TCDM_06634, Dynein heavy chain in Trypanosoma cruzi

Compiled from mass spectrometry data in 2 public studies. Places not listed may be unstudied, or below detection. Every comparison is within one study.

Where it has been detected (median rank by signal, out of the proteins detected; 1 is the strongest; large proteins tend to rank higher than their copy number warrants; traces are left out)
• cultured cells [rank 91 of 3400 (2 studies, 88 to 94)]
• cultured cells (Trypanosoma cruzi with Rattus norvegicus) [rank 100 of 3100 (1 study)]

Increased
• metacyclic trypomastigotes vs epimastigotes — Trypanosoma cruzi Sylvio X10 metacyclic trypomastigotes purified from culture vs Trypanosoma cruzi Sylvio X10 epimastigotes from axenic culture — 2.8x (n=4)
• cell-derived trypomastigotes vs epimastigotes — Trypanosoma cruzi Sylvio X10 cell culture-derived trypomastigotes from infected H9-C2 cardiomyocyte cultures vs Trypanosoma cruzi Sylvio X10 epimastigotes from axenic culture — 2.4x (n=4)